PA0947 – Uncharacterized protein in Pseudomonas aeruginosa [Q9I511]

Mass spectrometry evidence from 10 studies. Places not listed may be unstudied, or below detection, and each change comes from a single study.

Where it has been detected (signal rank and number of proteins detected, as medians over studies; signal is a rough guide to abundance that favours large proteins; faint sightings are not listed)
cultured cells (Pseudomonas aeruginosa with Pseudomonas phage WCHPA-P1); rank 1000 of 3400 (1 study)
cultured cells (Pseudomonas aeruginosa with Pseudomonas phage phiKZ); rank 1200 of 3000 (2 studies, 910 to 1400)
cultured cells; rank 1300 of 3100 (8 studies, middle half 1200 to 1700)
intracellular in epithelial cells (Pseudomonas aeruginosa with Homo sapiens); rank 2400 of 4200 (1 study)